**Protein content of mouse hematopoietic stem cells, dormant and active fractions combined (rows 1–394 of 1182)**

Hematopoietic stem cells were isolated from mice and split into dormant and actively cycling populations using a reporter that marks cells in the G0 (quiescent) phase of the cell cycle. This page pools those populations to describe what mouse hematopoietic stem cells contain overall. Dormant stem cells divide rarely and sustain blood production over the long term, while active ones are cycling.

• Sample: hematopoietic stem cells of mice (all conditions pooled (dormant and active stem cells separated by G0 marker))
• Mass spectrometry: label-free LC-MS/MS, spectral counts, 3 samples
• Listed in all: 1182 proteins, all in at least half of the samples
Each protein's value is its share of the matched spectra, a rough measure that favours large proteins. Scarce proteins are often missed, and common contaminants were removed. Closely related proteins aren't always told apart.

• Actin, cytoplasmic 1 (Actb) | 1.1%
• Myosin-9 (Myh9) | 1.1%
• Histone H2B type 1-B (H2bc3) | 0.84%
• Histone H4 (H4c1) | 0.79%
• Heat shock cognate 71 kDa protein (Hspa8) | 0.71%
• Talin-1 (Tln1) | 0.7%
• Heat shock protein HSP 90-beta (Hsp90ab1) | 0.66%
• Heterogeneous nuclear ribonucleoprotein M (Hnrnpm) | 0.65%
• Lamin-B1 (Lmnb1) | 0.63%
• Histone H1.2 (H1-2) | 0.59%
• Histone H2A type 1-F (Hist1h2af) | 0.58%
• Nuclear mitotic apparatus protein 1 (Numa1) | 0.55%
• Nucleolin (Ncl) | 0.52%
• Glyceraldehyde-3-phosphate dehydrogenase (Gapdh) | 0.51%
• Peptidyl-prolyl cis-trans isomerase A (Ppia) | 0.51%
• Heterogeneous nuclear ribonucleoproteins A2/B1 (Hnrnpa2b1) | 0.5%
• Vimentin (Vim) | 0.49%
• Transketolase (Tkt) | 0.48%
• Heterogeneous nuclear ribonucleoprotein U (Hnrnpu) | 0.46%
• Tubulin beta-5 chain (Tubb5) | 0.46%
• Transitional endoplasmic reticulum ATPase (Vcp) | 0.45%
• High mobility group protein B1 (Hmgb1) | 0.44%
• Filamin-A (Flna) | 0.43%
• Malate dehydrogenase, mitochondrial (Mdh2) | 0.43%
• Plastin-2 (Lcp1) | 0.43%
• Elongation factor 2 (Eef2) | 0.42%
• Tubulin alpha-1B chain (Tuba1b) | 0.42%
• 14-3-3 protein zeta/delta (Ywhaz) | 0.42%
• ATP synthase F(1) complex subunit alpha, mitochondrial (Atp5f1a) | 0.4%
• Pyruvate kinase PKM (Pkm) | 0.39%
• Moesin (Msn) | 0.39%
• Heterogeneous nuclear ribonucleoprotein K (Hnrnpk) | 0.38%
• Tropomyosin 3, related sequence 7 (Tpm3-rs7) | 0.37%
• Probable ATP-dependent RNA helicase DDX5 (Ddx5) | 0.37%
• Elongation factor 1-alpha 1 (Eef1a1) | 0.37%
• Alpha-enolase (Eno1) | 0.35%
• Splicing factor, proline- and glutamine-rich (Sfpq) | 0.35%
• ATP synthase F(1) complex catalytic subunit beta, mitochondrial (Atp5f1b) | 0.34%
• Heterogeneous nuclear ribonucleoprotein A3 (Gm6793) | 0.34%
• Ubiquitin-ribosomal protein eS31 fusion protein (Rps27a) | 0.33%
• Histone H1.5 (H1-5) | 0.33%
• Histone H3.1 (H3c1) | 0.33%
• Fructose-bisphosphate aldolase A (Aldoa) | 0.33%
• 60 kDa heat shock protein, mitochondrial (Hspd1) | 0.32%
• Heterogeneous nuclear ribonucleoprotein L (Hnrnpl) | 0.32%
• Protein disulfide-isomerase A3 (Pdia3) | 0.32%
• Histone H1.4 (H1-4) | 0.32%
• Far upstream element-binding protein 2 (Khsrp) | 0.32%
• Stathmin (Stmn1) | 0.31%
• Phosphoglycerate kinase 1 (Pgk1) | 0.31%
• Transgelin-2 (Tagln2) | 0.29%
• Histone H1.1 (H1-1) | 0.29%
• Ubiquitin-like modifier-activating enzyme 1 (Uba1) | 0.29%
• Heat shock protein HSP 90-alpha (Hsp90aa1) | 0.28%
• Endoplasmic reticulum chaperone BiP (Hspa5) | 0.28%
• DNA replication licensing factor MCM3 (Mcm3) | 0.28%
• Transcription intermediary factor 1-beta (Trim28) | 0.27%
• Lamina-associated polypeptide 2, isoforms beta/delta/epsilon/gamma (Tmpo) | 0.27%
• Proliferation-associated protein 2G4 (Pa2g4) | 0.26%
• Coronin-1A (Coro1a) | 0.26%
• Heat shock 70 kDa protein 4 (Hspa4) | 0.25%
• Cofilin-1 (Cfl1) | 0.25%
• Stress-70 protein, mitochondrial (Hspa9) | 0.25%
• Y-box-binding protein 1 (Ybx1) | 0.25%
• Small ribosomal subunit protein eS1 (Rps3a) | 0.25%
• Alpha-actinin-4 (Actn4) | 0.25%
• Aldehyde dehydrogenase, mitochondrial (Aldh2) | 0.25%
• Spectrin alpha chain, non-erythrocytic 1 (Sptan1) | 0.24%
• Polyadenylate-binding protein 1 (Pabpc1) | 0.24%
• Large ribosomal subunit protein uL4 (Rpl4) | 0.24%
• Stress-induced-phosphoprotein 1 (Stip1) | 0.23%
• Small ribosomal subunit protein RACK1 (Rack1) | 0.23%
• Annexin A5 (Anxa5) | 0.23%
• SERPINE1 mRNA-binding protein 1 (Serbp1) | 0.23%
• Small ribosomal subunit protein uS3 (Rps3) | 0.23%
• Large ribosomal subunit protein uL30 (Rpl7) | 0.22%
• Junction plakoglobin (Jup) | 0.22%
• T-complex protein 1 subunit alpha (Tcp1) | 0.22%
• Heterogeneous nuclear ribonucleoprotein H (Hnrnph1) | 0.22%
• Protein disulfide-isomerase (P4hb) | 0.22%
• Valine--tRNA ligase (Vars1) | 0.21%
• Triosephosphate isomerase (Tpi1) | 0.21%
• Prothymosin alpha (Ptma) | 0.21%
• Aldo-keto reductase family 1 member B1 (Akr1b1) | 0.21%
• Carbonic anhydrase 2 (Ca2) | 0.21%
• Calnexin (Canx) | 0.21%
• Glutathione S-transferase Mu 1 (Gstm1) | 0.21%
• Heterogeneous nuclear ribonucleoprotein F (Hnrnpf) | 0.2%
• Aconitate hydratase, mitochondrial (Aco2) | 0.2%
• Large ribosomal subunit protein uL18 (Rpl5) | 0.2%
• D-3-phosphoglycerate dehydrogenase (Phgdh) | 0.2%
• Myb-binding protein 1A (Mybbp1a) | 0.2%
• Calmodulin-1 (Calm1) | 0.2%
• Polypyrimidine tract-binding protein 1 (Ptbp1) | 0.2%
• H-2 class I histocompatibility antigen, D-B alpha chain (H2-D1) | 0.2%
• Sodium/potassium-transporting ATPase subunit alpha-1 (Atp1a1) | 0.19%
• Large ribosomal subunit protein uL3 (Rpl3) | 0.19%
• Plectin (Plec) | 0.19%
• Malate dehydrogenase, cytoplasmic (Mdh1) | 0.19%
• T-complex protein 1 subunit theta (Cct8) | 0.19%
• Peroxiredoxin-1 (Prdx1) | 0.19%
• High mobility group protein B2 (Hmgb2) | 0.19%
• C-1-tetrahydrofolate synthase, cytoplasmic (Mthfd1) | 0.19%
• Protein RCC2 (Rcc2) | 0.19%
• Large ribosomal subunit protein uL24 (Rpl26) | 0.18%
• Heterogeneous nuclear ribonucleoproteins C1/C2 (Hnrnpc) | 0.18%
• Hexokinase-1 (Hk1) | 0.18%
• Nucleolar protein 56 (Nop56) | 0.18%
• Endoplasmin (Hsp90b1) | 0.18%
• Large ribosomal subunit protein eL28 (Rpl28) | 0.18%
• Core histone macro-H2A.1 (Macroh2a1) | 0.18%
• 14-3-3 protein gamma (Ywhag) | 0.18%
• Spectrin beta chain, non-erythrocytic 1 (Sptbn1) | 0.18%
• Nucleophosmin (Npm1) | 0.18%
• Adenylyl cyclase-associated protein 1 (Cap1) | 0.18%
• PC4 and SFRS1-interacting protein (Psip1) | 0.18%
• Poly [ADP-ribose] polymerase 1 (Parp1) | 0.18%
• Lupus La protein homolog (Ssb) | 0.18%
• Eukaryotic initiation factor 4A-I (Eif4a1) | 0.18%
• ATP-dependent RNA helicase A (Dhx9) | 0.18%
• L-lactate dehydrogenase A chain (Ldha) | 0.18%
• Serine/arginine-rich splicing factor 2 (Srsf2) | 0.18%
• Parkinson disease protein 7 homolog (Park7) | 0.18%
• 14-3-3 protein epsilon (Ywhae) | 0.18%
• Profilin-1 (Pfn1) | 0.18%
• DNA replication licensing factor MCM6 (Mcm6) | 0.18%
• Eukaryotic translation initiation factor 3 subunit A (Eif3a) | 0.18%
• Large ribosomal subunit protein eL6 (Rpl6) | 0.17%
• MICOS complex subunit Mic60 (Immt) | 0.17%
• Serine/arginine-rich splicing factor 1 (Srsf1) | 0.17%
• RNA binding motif protein, X-linked-like-1 (Rbmxl1) | 0.17%
• ATP-dependent RNA helicase DDX3X (Ddx3x) | 0.17%
• Non-POU domain-containing octamer-binding protein (Nono) | 0.17%
• Heterochromatin protein 1-binding protein 3 (Hp1bp3) | 0.17%
• rRNA 2'-O-methyltransferase fibrillarin (Fbl) | 0.17%
• Staphylococcal nuclease domain-containing protein 1 (Snd1) | 0.17%
• Large ribosomal subunit protein eL8 (Rpl7a) | 0.16%
• Leukocyte elastase inhibitor A (Serpinb1a) | 0.16%
• Small ribosomal subunit protein eS4 (Rps4x) | 0.16%
• Heterogeneous nuclear ribonucleoprotein A1 (Hnrnpa1) | 0.16%
• Heterogeneous nuclear ribonucleoprotein A/B (Hnrnpab) | 0.16%
• Poly(rC)-binding protein 1 (Pcbp1) | 0.16%
• T-complex protein 1 subunit zeta (Cct6a) | 0.16%
• Coronin-7 (Coro7) | 0.16%
• Small ribosomal subunit protein uS17 (Rps11) | 0.16%
• Nucleolar RNA helicase 2 (Ddx21) | 0.16%
• T-complex protein 1 subunit beta (Cct2) | 0.16%
• Elongation factor 1-delta (Eef1d) | 0.16%
• Transaldolase (Taldo1) | 0.16%
• DNA replication licensing factor MCM4 (Mcm4) | 0.16%
• Peroxiredoxin-6 (Prdx6) | 0.16%
• Large ribosomal subunit protein eL13 (Rpl13) | 0.16%
• Histone H1.0 (H1-0) | 0.16%
• Thyroid hormone receptor-associated protein 3 (Thrap3) | 0.16%
• DNA replication licensing factor MCM2 (Mcm2) | 0.16%
• RuvB-like 2 (Ruvbl2) | 0.16%
• Nucleoprotein TPR (Tpr) | 0.16%
• Myosin light polypeptide 6 (Myl6) | 0.15%
• Small ribosomal subunit protein eS19 (Rps19) | 0.15%
• Cytoplasmic dynein 1 heavy chain 1 (Dync1h1) | 0.15%
• Ras GTPase-activating-like protein IQGAP2 (Iqgap2) | 0.15%
• Small ribosomal subunit protein uS9 (Rps16) | 0.15%
• Phosphoglycerate mutase 1 (Pgam1) | 0.15%
• Spliceosome RNA helicase Ddx39b (Ddx39b) | 0.15%
• Proliferation marker protein Ki-67 (Mki67) | 0.15%
• Large ribosomal subunit protein eL18 (Rpl18) | 0.15%
• Probable ATP-dependent RNA helicase DDX17 (Ddx17) | 0.15%
• Large ribosomal subunit protein uL23 (Rpl23a) | 0.15%
• Fermitin family homolog 3 (Fermt3) | 0.15%
• 14-3-3 protein theta (Ywhaq) | 0.15%
• Chromodomain-helicase-DNA-binding protein 4 (Chd4) | 0.15%
• Eukaryotic translation initiation factor 5A-1 (Eif5a) | 0.15%
• T-complex protein 1 subunit eta (Cct7) | 0.14%
• Small ribosomal subunit protein uS5 (Rps2) | 0.14%
• Elongation factor 1-gamma (Eef1g) | 0.14%
• Histone-binding protein RBBP4 (Rbbp4) | 0.14%
• ADP/ATP translocase 2 (Slc25a5) | 0.14%
• Eukaryotic translation initiation factor 3 subunit B (Eif3b) | 0.14%
• Isocitrate dehydrogenase [NADP], mitochondrial (Idh2) | 0.14%
• Splicing factor 3A subunit 1 (Sf3a1) | 0.14%
• Bifunctional purine biosynthesis protein ATIC (Atic) | 0.14%
• T-complex protein 1 subunit delta (Cct4) | 0.14%
• Transforming protein RhoA (Rhoa) | 0.14%
• Dolichyl-diphosphooligosaccharide--protein glycosyltransferase subunit 1 (Rpn1) | 0.14%
• Bridging integrator 2 (Bin2) | 0.14%
• Adenosylhomocysteinase (Ahcy) | 0.14%
• Acetyl-CoA acetyltransferase, mitochondrial (Acat1) | 0.14%
• Pre-mRNA-processing-splicing factor 8 (Prpf8) | 0.14%
• Chromobox protein homolog 3 (Cbx3) | 0.14%
• Small ribosomal subunit protein uS13 (Rps18) | 0.14%
• Small ribosomal subunit protein eS8 (Rps8) | 0.14%
• F-actin-capping protein subunit beta (Capzb) | 0.14%
• Large ribosomal subunit protein uL2 (Rpl8) | 0.14%
• Lamin-B2 (Lmnb2) | 0.14%
• Small ribosomal subunit protein uS4 (Rps9) | 0.14%
• Heterogeneous nuclear ribonucleoprotein D0 (Hnrnpd) | 0.14%
• Large ribosomal subunit protein eL20 (Rpl18a) | 0.14%
• Cytochrome b-c1 complex subunit 1, mitochondrial (Uqcrc1) | 0.14%
• Nucleolar protein 58 (Nop58) | 0.14%
• Delta(14)-sterol reductase LBR (Lbr) | 0.14%
• Hepatoma-derived growth factor (Hdgf) | 0.13%
• Peptidyl-prolyl cis-trans isomerase FKBP4 (Fkbp4) | 0.13%
• Leukotriene A-4 hydrolase (Lta4h) | 0.13%
• Hematopoietic lineage cell-specific protein (Hcls1) | 0.13%
• DNA replication licensing factor MCM5 (Mcm5) | 0.13%
• T-complex protein 1 subunit gamma (Cct3) | 0.13%
• RNA-binding protein Raly (Raly) | 0.13%
• Bifunctional glutamate/proline--tRNA ligase (Eprs1) | 0.13%
• Citrate synthase, mitochondrial (Cs) | 0.13%
• Rho GDP-dissociation inhibitor 1 (Arhgdia) | 0.13%
• DNA replication licensing factor MCM7 (Mcm7) | 0.13%
• Plakophilin-1 (Pkp1) | 0.13%, detected in 2 of 3
• Guanine nucleotide-binding protein G(i) subunit alpha-2 (Gnai2) | 0.13%
• Annexin A1 (Anxa1) | 0.13%
• Structural maintenance of chromosomes protein 1A (Smc1a) | 0.13%
• Aspartate--tRNA ligase, cytoplasmic (Dars1) | 0.13%
• Protein SET (Set) | 0.13%
• Large ribosomal subunit protein uL13 (Rpl13a) | 0.13%
• ATP synthase F(1) complex subunit gamma, mitochondrial (Atp5f1c) | 0.13%
• Apoptotic chromatin condensation inducer in the nucleus (Acin1) | 0.13%
• High mobility group protein HMG-I/HMG-Y (Hmga1) | 0.13%
• Matrin-3 (Matr3) | 0.12%
• RNA-splicing ligase RtcB homolog (Rtcb) | 0.12%
• Proliferating cell nuclear antigen (Pcna) | 0.12%
• Large ribosomal subunit protein eL15 (Rpl15) | 0.12%
• Acidic leucine-rich nuclear phosphoprotein 32 family member A (Anp32a) | 0.12%
• Interleukin enhancer-binding factor 3 (Ilf3) | 0.12%
• Small ribosomal subunit protein eS10 (Rps10) | 0.12%
• Lymphocyte-specific protein 1 (Lsp1) | 0.12%
• Large ribosomal subunit protein uL5 (Rpl11) | 0.12%
• Histone H1.3 (H1-3) | 0.12%
• 4-trimethylaminobutyraldehyde dehydrogenase (Aldh9a1) | 0.12%
• Small ribosomal subunit protein eS6 (Rps6) | 0.12%
• TAR DNA-binding protein 43 (Tardbp) | 0.12%
• Heterogeneous nuclear ribonucleoprotein Q (Hnrnpr) | 0.12%
• Tyrosine-protein phosphatase non-receptor type 6 (Ptpn6) | 0.12%
• Succinate dehydrogenase [ubiquinone] flavoprotein subunit, mitochondrial (Sdha) | 0.12%
• Proteasome subunit alpha type-3 (Psma3) | 0.12%
• Phosphatidylethanolamine-binding protein 1 (Pebp1) | 0.12%
• Hsp90 co-chaperone Cdc37 (Cdc37) | 0.12%
• Actin-related protein 3 (Actr3) | 0.12%
• Serine/arginine-rich splicing factor 6 (Srsf6) | 0.12%
• Elongation factor Tu, mitochondrial (Tufm) | 0.12%
• Serine/arginine-rich splicing factor 3 (Srsf3) | 0.12%
• Glucose-6-phosphate isomerase (Gpi) | 0.12%
• F-actin-capping protein subunit alpha-2 (Capza2) | 0.12%
• Clathrin heavy chain 1 (Cltc) | 0.12%
• Protein DEK (Dek) | 0.12%
• Calreticulin (Calr) | 0.12%
• Ras GTPase-activating-like protein IQGAP1 (Iqgap1) | 0.12%
• DNA repair nuclease/redox regulator APEX1 (Apex1) | 0.11%
• Inorganic pyrophosphatase (Ppa1) | 0.11%
• Rab GDP dissociation inhibitor beta (Gdi2) | 0.11%
• LIM and SH3 domain protein 1 (Lasp1) | 0.11%
• Septin-9 (Septin9) | 0.11%
• WD repeat-containing protein 1 (Wdr1) | 0.11%
• Sideroflexin-3 (Sfxn3) | 0.11%
• 14-3-3 protein beta/alpha (Ywhab) | 0.11%
• ATP-dependent RNA helicase DDX1 (Ddx1) | 0.11%
• Annexin A2 (Anxa2) | 0.11%
• Signal transducer and activator of transcription 5A (Stat5a) | 0.11%
• T-complex protein 1 subunit epsilon (Cct5) | 0.11%
• Annexin A4 (Anxa4) | 0.11%
• Lysine--tRNA ligase (Kars1) | 0.11%
• RNA-binding protein FUS (Fus) | 0.11%
• Cytochrome c oxidase subunit 4 isoform 1, mitochondrial (Cox4i1) | 0.11%
• Large ribosomal subunit protein eL19 (Rpl19) | 0.11%
• Splicing factor 3B subunit 2 (Sf3b2) | 0.11%
• Structural maintenance of chromosomes protein 3 (Smc3) | 0.11%
• Large ribosomal subunit protein uL16 (Rpl10) | 0.11%
• Heterogeneous nuclear ribonucleoprotein U-like protein 2 (Hnrnpul2) | 0.11%
• Eukaryotic translation initiation factor 4H (Eif4h) | 0.11%
• Protein-glutamine gamma-glutamyltransferase 2 (Tgm2) | 0.11%
• GTP-binding nuclear protein Ran (Ran) | 0.11%
• Actin-related protein 2 (Actr2) | 0.11%
• U5 small nuclear ribonucleoprotein 200 kDa helicase (Snrnp200) | 0.11%
• Large ribosomal subunit protein eL33 (Rpl35a) | 0.11%
• Phosphoenolpyruvate carboxykinase [GTP], mitochondrial (Pck2) | 0.11%
• Rho GDP-dissociation inhibitor 2 (Arhgdib) | 0.11%
• Large ribosomal subunit protein eL24 (Rpl24) | 0.1%
• RNA-binding protein EWS (Ewsr1) | 0.1%
• Protein disulfide-isomerase A6 (Pdia6) | 0.1%
• Sialoadhesin (Siglec1) | 0.1%
• Adenylate kinase 2, mitochondrial (Ak2) | 0.1%
• Large ribosomal subunit protein eL27 (Rpl27) | 0.1%
• DNA ligase 1 (Lig1) | 0.1%
• FACT complex subunit SPT16 (Supt16h) | 0.1%
• Large ribosomal subunit protein uL10 (Rplp0) | 0.1%
• Small nuclear ribonucleoprotein Sm D2 (Snrpd2) | 0.1%
• Bifunctional phosphoribosylaminoimidazole carboxylase/phosphoribosylaminoimidazole succinocarboxamide synthetase (Paics) | 0.1%
• Peroxiredoxin-2 (Prdx2) | 0.1%
• Phosphoglucomutase-1 (Pgm1) | 0.1%
• Macrophage-capping protein (Capg) | 0.1%
• 1-phosphatidylinositol 4,5-bisphosphate phosphodiesterase gamma-2 (Plcg2) | 0.1%
• Chloride intracellular channel protein 1 (Clic1) | 0.099%
• Macrophage migration inhibitory factor (Mif) | 0.099%
• Alcohol dehydrogenase class-3 (Adh5) | 0.099%
• NADPH--cytochrome P450 reductase (Por) | 0.099%
• Serine/arginine repetitive matrix protein 2 (Srrm2) | 0.099%
• Small ribosomal subunit protein uS8 (Rps15a) | 0.098%
• ATP-dependent RNA helicase DHX15 (Dhx15) | 0.098%
• Purine nucleoside phosphorylase (Pnp) | 0.098%
• Small ribosomal subunit protein uS11 (Rps14) | 0.097%
• Electron transfer flavoprotein subunit beta (Etfb) | 0.096%
• Glutamate dehydrogenase 1, mitochondrial (Glud1) | 0.096%
• Proteasome activator complex subunit 1 (Psme1) | 0.095%
• High mobility group protein B3 (Hmgb3) | 0.095%
• Prohibitin-2 (Phb2) | 0.095%
• DNA topoisomerase 2-beta (Top2b) | 0.094%
• THO complex subunit 4 (Alyref) | 0.094%
• Cell cycle and apoptosis regulator protein 2 (Ccar2) | 0.094%
• Serrate RNA effector molecule homolog (Srrt) | 0.094%
• Heterogeneous nuclear ribonucleoprotein A0 (Hnrnpa0) | 0.094%
• Glutathione peroxidase 1 (Gpx1) | 0.094%
• Non-selective voltage-gated ion channel VDAC1 (Vdac1) | 0.094%
• RNA-binding protein 3 (Rbm3) | 0.093%
• U1 small nuclear ribonucleoprotein 70 kDa (Snrnp70) | 0.093%
• Superoxide dismutase [Cu-Zn] (Sod1) | 0.092%
• Non-selective voltage-gated ion channel VDAC2 (Vdac2) | 0.092%
• Long-chain specific acyl-CoA dehydrogenase, mitochondrial (Acadl) | 0.091%
• Large ribosomal subunit protein uL1 (Rpl10a) | 0.091%
• Large ribosomal subunit protein eL34 (Rpl34) | 0.091%
• NSFL1 cofactor p47 (Nsfl1c) | 0.091%
• Scaffold attachment factor B1 (Safb) | 0.09%
• Arginine--tRNA ligase, cytoplasmic (Rars1) | 0.09%
• Tubulin beta-4B chain (Tubb4b) | 0.09%
• Medium-chain specific acyl-CoA dehydrogenase, mitochondrial (Acadm) | 0.09%
• Glyoxalase domain-containing protein 4 (Glod4) | 0.09%
• Vesicle-associated membrane protein 8 (Vamp8) | 0.09%
• RNA-binding protein 14 (Rbm14) | 0.09%
• Splicing factor 3A subunit 3 (Sf3a3) | 0.089%
• Treacle protein (Tcof1) | 0.088%
• SWI/SNF-related matrix-associated actin-dependent regulator of chromatin subfamily A member 5 (Smarca5) | 0.088%
• Rho guanine nucleotide exchange factor 2 (Arhgef2) | 0.088%
• Mitotic checkpoint protein BUB3 (Bub3) | 0.088%
• DNA mismatch repair protein Msh2 (Msh2) | 0.088%
• Cytochrome b-c1 complex subunit 2, mitochondrial (Uqcrc2) | 0.087%
• Enhancer of rudimentary homolog (Erh) | 0.087%
• Nuclear migration protein nudC (Nudc) | 0.087%
• Solute carrier family 25 member 3 (Slc25a3) | 0.087%
• H/ACA ribonucleoprotein complex subunit DKC1 (Dkc1) | 0.087%
• Synaptic vesicle membrane protein VAT-1 homolog (Vat1) | 0.087%
• 26S proteasome regulatory subunit 7 (Psmc2) | 0.086%
• Radixin (Rdx) | 0.086%
• Inositol monophosphatase 1 (Impa1) | 0.085%
• Methanethiol oxidase (Selenbp1) | 0.084%
• Dolichyl-diphosphooligosaccharide--protein glycosyltransferase 48 kDa subunit (Ddost) | 0.084%
• Annexin A6 (Anxa6) | 0.084%
• Splicing factor 3B subunit 3 (Sf3b3) | 0.084%
• 10 kDa heat shock protein, mitochondrial (Hspe1) | 0.084%
• Replication protein A 70 kDa DNA-binding subunit (Rpa1) | 0.083%
• Fatty acid synthase (Fasn) | 0.082%
• Nucleoside diphosphate kinase B (Nme2) | 0.082%
• 26S proteasome non-ATPase regulatory subunit 2 (Psmd2) | 0.082%
• Cullin-associated NEDD8-dissociated protein 1 (Cand1) | 0.082%
• Aspartate aminotransferase, mitochondrial (Got2) | 0.081%
• Caprin-1 (Caprin1) | 0.081%
• Small ribosomal subunit protein uS7 (Rps5) | 0.081%
• Transcription elongation factor A protein 1 (Tcea1) | 0.081%
• 3-ketoacyl-CoA thiolase, mitochondrial (Acaa2) | 0.081%
• Drebrin-like protein (Dbnl) | 0.081%
• Pyruvate carboxylase, mitochondrial (Pc) | 0.081%
• SUN domain-containing protein 2 (Sun2) | 0.08%
• Programmed cell death protein 4 (Pdcd4) | 0.08%
• Glia maturation factor gamma (Gmfg) | 0.08%
• H-2 class I histocompatibility antigen, K-B alpha chain (H2-K1) | 0.08%
• Monofunctional C1-tetrahydrofolate synthase, mitochondrial (Mthfd1l) | 0.079%
• NADH-ubiquinone oxidoreductase 75 kDa subunit, mitochondrial (Ndufs1) | 0.079%
• Eukaryotic initiation factor 4A-III (Eif4a3) | 0.079%
• Small ribosomal subunit protein eS28 (Rps28) | 0.078%
• Small ribosomal subunit protein eS27 (Rps27) | 0.078%
• Proteasome subunit alpha type-7 (Psma7) | 0.077%
• Heterogeneous nuclear ribonucleoprotein Q (Syncrip) | 0.077%
• NHP2-like protein 1 (Snu13) | 0.077%
• Protein PML (Pml) | 0.077%
• Non-histone chromosomal protein HMG-17 (Hmgn2) | 0.077%
• Activated RNA polymerase II transcriptional coactivator p15 (Sub1) | 0.077%
• Enoyl-CoA hydratase, mitochondrial (Echs1) | 0.077%
• SUMO-activating enzyme subunit 1 (Sae1) | 0.077%
• Ras-related C3 botulinum toxin substrate 1 (Rac1) | 0.077%
• 14-3-3 protein eta (Ywhah) | 0.076%
• Peptidyl-prolyl cis-trans isomerase B (Ppib) | 0.076%
• KH domain-containing, RNA-binding, signal transduction-associated protein 1 (Khdrbs1) | 0.076%
• Electron transfer flavoprotein subunit alpha, mitochondrial (Etfa) | 0.076%
• 2-oxoglutarate dehydrogenase complex component E1 (Ogdh) | 0.076%
• Serine/threonine-protein phosphatase 2A 65 kDa regulatory subunit A alpha isoform (Ppp2r1a) | 0.075%
• Importin subunit beta-1 (Kpnb1) | 0.075%
• Large ribosomal subunit protein P2 (Rplp2) | 0.075%
• Dedicator of cytokinesis protein 2 (Dock2) | 0.075%
• Large ribosomal subunit protein uL15 (Rpl27a) | 0.075%
• Ubiquitin carboxyl-terminal hydrolase 5 (Usp5) | 0.075%
• Ribonucleoside-diphosphate reductase large subunit (Rrm1) | 0.074%
• Apoptosis-inducing factor 1, mitochondrial (Aifm1) | 0.074%
• Pyruvate dehydrogenase E1 component subunit beta, mitochondrial (Pdhb) | 0.074%

Nuclear proteins are prominent among the most abundant rows, including core and linker histones, lamin B1, NuMA, nucleolin and many hnRNPs, as expected for small cells with a large nucleus and little cytoplasm. Leukocyte plastin (Lcp1) and the cytoskeletal proteins myosin-9, talin-1 and moesin fit a blood-cell origin. These are sorted primary cells, so low input limits detection to the more abundant proteins.